# Arabidopsis thaliana PHOT2, Phototropin-2

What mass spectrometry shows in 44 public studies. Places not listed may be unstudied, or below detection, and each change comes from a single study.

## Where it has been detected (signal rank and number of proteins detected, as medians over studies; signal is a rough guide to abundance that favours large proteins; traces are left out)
  leaf epidermis (Arabidopsis thaliana with Fusarium graminearum)	#580 of 3600 (1 study)
  leaf epidermis	#750 of 3700 (1 study)
  shoot	#1000 of 4400 (5 studies, 830 to 2200)
  leaf	#900 of 2700 (12 studies, middle half 720 to 1100)
  rosette	#1200 of 3100 (4 studies, 500 to 1800)
  seedling	#1600 of 4500 (12 studies, middle half 1200 to 2000)
  whole plant	#2000 of 4600 (5 studies, 980 to 4400)

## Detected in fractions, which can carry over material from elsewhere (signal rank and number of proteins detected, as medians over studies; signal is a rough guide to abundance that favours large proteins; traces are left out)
  leaf, membranes	#330 of 2000 (2 studies, 310 to 350)
  chloroplasts	#1100 of 3700 (1 study)

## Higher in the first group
  chromatin-enriched fraction of 5-day-old etiolated Arabidopsis thaliana al6 mutant seedling shoots; jasmonic acid vs control medium: 6.8-fold (n=3)
  whole seedlings of Arabidopsis thaliana Col-0 grown 3 days in the dark; 24 h white light vs 0 h (etiolated): 2.5-fold (n=3)
  whole seedlings of Arabidopsis thaliana Col-0 grown 3 days in the dark; 48 h white light vs 0 h (etiolated): 4.5-fold (n=3)
  whole seedlings of Arabidopsis thaliana Col-0 grown 3 days in the dark; 72 h white light vs 0 h (etiolated): 4.6-fold (n=3)
  whole seedlings of Arabidopsis thaliana Col-0 grown 3 days in the dark; 96 h white light vs 0 h (etiolated): 4.5-fold (n=3)

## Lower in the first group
  leaves of Arabidopsis thaliana; amiNAA10 knockdown vs wild type: 1.7-fold (n=3)
  6-day-old Arabidopsis thaliana Col-0 seedlings; lincomycin vs untreated, in Col-0: 2.2-fold (n=3)
  Arabidopsis thaliana plants; carbon starvation vs control with carbon, in atg7 knockout: quantified only in atg7 control (n=4)
  Arabidopsis thaliana plants; nitrogen starvation vs control with nitrogen, in atg7 knockout: 2.3-fold (n=4)
  Arabidopsis thaliana plants; nitrogen starvation vs control with nitrogen, in atg8 nine-gene mutant: 2.2-fold (n=4)

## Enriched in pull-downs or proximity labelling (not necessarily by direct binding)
  anti-GFP pull-downs from three-week-old Arabidopsis thaliana plants; SWI3D-YFP pull-down vs YFP-only control: quantified only in SWI3D bait (n=3)
  streptavidin pull-downs from 5-day-old Arabidopsis thaliana whole seedlings; TurboID-YFP-LTI6b pull-down vs no-bait background control, in Col-0: 280-fold (n=3)
  streptavidin pull-downs from biotin-treated rhm1-1 mutant seedlings expressing TurboID-YFP-LTI6b vs streptavidin pull-downs from biotin-treated rhm1-1 mutant seedlings without TurboID construct; TurboID-YFP-LTI6b pull-down vs untagged rhm1-1 background: 34-fold (n=3)

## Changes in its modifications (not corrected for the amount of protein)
  S284 phosphorylation (P93025): rosettes of Arabidopsis thaliana plants; ZT12 vs ZT0 in wild type: 6.6-fold higher (n=4)